## Solanum lycopersicum Protein disulfide-isomerase (A0A3Q7GX88)

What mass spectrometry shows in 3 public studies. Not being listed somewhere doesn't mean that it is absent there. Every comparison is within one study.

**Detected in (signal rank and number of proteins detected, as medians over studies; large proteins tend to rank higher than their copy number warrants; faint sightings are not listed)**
- stamen — #70 of 2100 (1 study)
- leaf — #230 of 2100 (1 study)

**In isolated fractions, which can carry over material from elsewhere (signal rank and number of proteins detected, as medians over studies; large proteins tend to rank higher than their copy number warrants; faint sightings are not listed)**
- phloem exudate — #490 of 1900 (1 study)